AOC2, Allene oxide cyclase 2, chloroplastic, Arabidopsis thaliana

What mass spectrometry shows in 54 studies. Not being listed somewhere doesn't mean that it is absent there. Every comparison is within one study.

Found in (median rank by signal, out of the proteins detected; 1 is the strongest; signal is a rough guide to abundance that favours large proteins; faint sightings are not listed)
leaf epidermis — rank 500 of 3700 (1 study)
rosette — rank 500 of 3800 (3 studies, 280 to 960)
leaf — rank 420 of 2600 (14 studies, middle half 270 to 810)
leaf epidermis (Arabidopsis thaliana with Fusarium graminearum) — rank 540 of 3600 (1 study)
seedling (Arabidopsis thaliana with Actinacidiphila cocklensis) — rank 600 of 2400 (1 study)
shoot — rank 840 of 4100 (6 studies, 11 to 1300)
whole plant — rank 1000 of 4600 (5 studies, 380 to 2500)
seedling — rank 970 of 3800 (14 studies, middle half 760 to 1200)
seedling (Arabidopsis thaliana with Actinacidiphila bryophytorum) — rank 770 of 2400 (1 study)
root — rank 1400 of 4500 (3 studies, 760 to 2000)

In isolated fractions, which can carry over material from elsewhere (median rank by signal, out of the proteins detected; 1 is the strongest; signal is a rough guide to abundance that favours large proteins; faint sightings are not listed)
chloroplasts — rank 58 of 3700 (1 study)
leaf, thylakoid membranes — rank 130 of 1600 (2 studies, 100 to 170)
leaf, thylakoid BN-PAGE band 1 — rank 77 of 460 (1 study)
shoot, thylakoids — rank 200 of 2600 (1 study)
leaf, thylakoid BN-PAGE band 2 — rank 92 of 440 (1 study)
leaf, thylakoid BN-PAGE band 3 — rank 95 of 380 (1 study)
leaf, chloroplasts — rank 180 of 1400 (1 study)
thylakoid, stroma lamellae — rank 100 of 410 (1 study)

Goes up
chromatin-enriched fraction of 5-day-old etiolated Arabidopsis thaliana Col-0 seedling shoots | jasmonic acid vs control medium | quantified only in WT JA (n=2)
chromatin-enriched fraction of 5-day-old etiolated Arabidopsis thaliana Col-0 seedling shoots | low phosphate with jasmonic acid vs control medium | quantified only in WT low Pi+JA (n=3)
chromatin-enriched fraction of 5-day-old etiolated Arabidopsis thaliana al6 mutant seedling shoots | jasmonic acid vs control medium | quantified only in al6 JA (n=3)
leaves of Arabidopsis thaliana plants | hypk-3 mutant vs wild type | 1.6-fold (n=3)
whole seedlings of Arabidopsis thaliana Col-0 grown 3 days in the dark | 48 h white light vs 0 h (etiolated) | 9.7-fold (n=3)
whole seedlings of Arabidopsis thaliana Col-0 grown 3 days in the dark | 72 h white light vs 0 h (etiolated) | 42-fold (n=3)
whole seedlings of Arabidopsis thaliana Col-0 grown 3 days in the dark | 96 h white light vs 0 h (etiolated) | 52-fold (n=3)
seedlings of Arabidopsis thaliana Col-0 | 150 mM NaCl for 2 days vs untreated, in Col-0 | 4.8-fold (n=3)
seedlings of Arabidopsis thaliana bes1-D mutant | 150 mM NaCl for 2 days vs untreated, in bes1-D | 5.6-fold (n=3)
12-day-old Arabidopsis thaliana seedlings | snap33-1 mutant vs wild type | 16-fold (n=3)

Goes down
leaves of Arabidopsis thaliana | amiNAA10 knockdown vs wild type | 4.1-fold (n=3)
rosettes of Arabidopsis thaliana plants | rve4/6/8 mutant vs wild type, both at ZT0 | 1.7-fold (n=3)
6-day-old Arabidopsis thaliana Col-0 seedlings | lincomycin vs untreated, in Col-0 | quantified only in Col-0 control (n=3)
6-day-old Arabidopsis thaliana gun1-102 mutant seedlings | lincomycin vs untreated, in gun1-102 mutant | 4.9-fold (n=3)
whole Arabidopsis thaliana plants | var1-1 mutant vs wild type, at 22 °C | 2.2-fold (n=3)
whole Arabidopsis thaliana plants | var1-1 mutant vs wild type, under cold stress at 12 °C | 1.5-fold (n=3)
Arabidopsis thaliana plants | carbon starvation vs control with carbon, in atg7 knockout | 1.6-fold (n=4)

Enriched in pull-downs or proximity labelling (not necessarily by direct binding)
anti-GFP pull-downs from three-week-old Arabidopsis thaliana plants | SWP73B-YFP pull-down vs YFP-only control | 3.8-fold (n=6)